SAOUHSC_01742 – GTP pyrophosphokinase, Staphylococcus aureus

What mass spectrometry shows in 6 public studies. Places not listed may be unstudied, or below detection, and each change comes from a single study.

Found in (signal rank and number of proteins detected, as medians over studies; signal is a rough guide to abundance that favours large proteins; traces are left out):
cultured cells	#770 of 1500 (5 studies, 380 to 910)

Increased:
ciprofloxacin-resistant Staphylococcus aureus (strain NCTC 8325 background); A549 cell infection environment vs TSB medium: 1.7x (n=3)

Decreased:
Staphylococcus aureus USA300 JE2 strains grown in Mueller-Hinton broth; monensin-resistant mutant 1 vs susceptible parent strain: 1.4x (n=2)
Staphylococcus aureus USA300 JE2 strains grown in Mueller-Hinton broth; monensin-resistant mutant 2 vs susceptible parent strain: 2.1x (n=2)
Staphylococcus aureus USA300 JE2 strains grown in Mueller-Hinton broth; monensin-resistant mutant 3 vs susceptible parent strain: 2.1x (n=2)
Staphylococcus aureus USA300 JE2 strains grown in Mueller-Hinton broth; monensin-resistant mutant 4 vs susceptible parent strain: 2x (n=2)